## KCNH7 – Voltage-gated inwardly rectifying potassium channel KCNH7, Homo sapiens [Q9NS40]

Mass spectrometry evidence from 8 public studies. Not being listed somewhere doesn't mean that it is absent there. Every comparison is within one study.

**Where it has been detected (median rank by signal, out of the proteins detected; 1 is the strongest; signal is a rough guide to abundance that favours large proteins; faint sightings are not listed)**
  gingival fibroblasts (Homo sapiens with Human alphaherpesvirus 1)	#87 of 5200 (1 study)
  COR-L24 cells	#1200 of 8500 (1 study)
  Ewing sarcoma cells	#4200 of 7300 (1 study)

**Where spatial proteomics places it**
  plasma membrane	iNeurons

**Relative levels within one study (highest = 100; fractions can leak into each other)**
  COR-L24 cells 100, TT cells 1

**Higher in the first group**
  day 4 vs day 0 of neuronal differentiation, in H9 human embryonic stem cells differentiating into induced neurons by NGN2 induction: 3.2× (n=2)
  day 6 vs day 0 of neuronal differentiation, in H9 human embryonic stem cells differentiating into induced neurons by NGN2 induction: 6× (n=2)
  day 8 vs day 0 of neuronal differentiation, in H9 human embryonic stem cells differentiating into induced neurons by NGN2 induction: 10× (n=2)
  day 10 vs day 0 of neuronal differentiation, in H9 human embryonic stem cells differentiating into induced neurons by NGN2 induction: 15× (n=2)
  day 12 vs day 0 of neuronal differentiation, in H9 human embryonic stem cells differentiating into induced neurons by NGN2 induction: 27× (n=2)
  day 10 of neuronal differentiation vs undifferentiated iPSCs, in human KOLF2.1J iPSCs differentiated into neurons in culture: quantified only in day 10 (n=5)
  day 14 of neuronal differentiation vs undifferentiated iPSCs, in human KOLF2.1J iPSCs differentiated into neurons in culture: quantified only in day 14 (n=5)
  day 21 of neuronal differentiation vs undifferentiated iPSCs, in human KOLF2.1J iPSCs differentiated into neurons in culture: quantified only in day 21 (n=5)
  day 28 of neuronal differentiation vs undifferentiated iPSCs, in human KOLF2.1J iPSCs differentiated into neurons in culture: quantified only in day 28 (n=5)
  MYLIP knockdown vs non-targeting control, in lysosomes isolated by Lyso-IP from human K562 CRISPRi cells (total lysosomal extract): 1.8× (n=3)
  ATP6V1E1 knockdown vs non-targeting control, in lysosomes isolated by Lyso-IP from human K562 CRISPRi cells (total lysosomal extract): 2.2× (n=3)
  IFN-γ (48 h) vs no IFN-γ, both with PTP4A1 siRNA, in human NCI-H1944 lung adenocarcinoma cells: 2.2× (n=3)